**PDIA6 (Protein disulfide-isomerase A6) in Salmo salar**

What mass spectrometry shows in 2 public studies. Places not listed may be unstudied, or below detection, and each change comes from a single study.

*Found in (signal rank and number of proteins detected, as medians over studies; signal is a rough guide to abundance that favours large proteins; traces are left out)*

pituitary gland	no. 290 of 9400 (1 study)
telencephalon	no. 1400 of 9700 (1 study)
cerebellum	no. 1500 of 9300 (1 study)
skin mucus	no. 570 of 860 (1 study)
medulla oblongata	no. 1900 of 9100 (1 study)
optic tectum	no. 2300 of 9400 (1 study)